Title: GASA7 – Gibberellin-regulated protein 7, Arabidopsis thaliana

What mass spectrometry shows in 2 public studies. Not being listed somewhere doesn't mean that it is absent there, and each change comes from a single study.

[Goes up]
  carbon starvation vs control with carbon — Arabidopsis thaliana Col-0 plants — 3.2× (n=4)
  nitrogen starvation vs control with nitrogen — Arabidopsis thaliana Col-0 plants — 3.1× (n=4)
  nitrogen starvation vs control with nitrogen, in atg5 knockout — Arabidopsis thaliana plants — 3× (n=4)
  carbon starvation vs control with carbon, in atg7 knockout — Arabidopsis thaliana plants — 1.8× (n=4); this study has 2 more such comparisons

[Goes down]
  cold acclimation vs non-acclimated — apoplastic cell wall-associated proteins extracted with CaCl2 from rosettes of Arabidopsis thaliana accession Col-0 — 2.7× (n=4)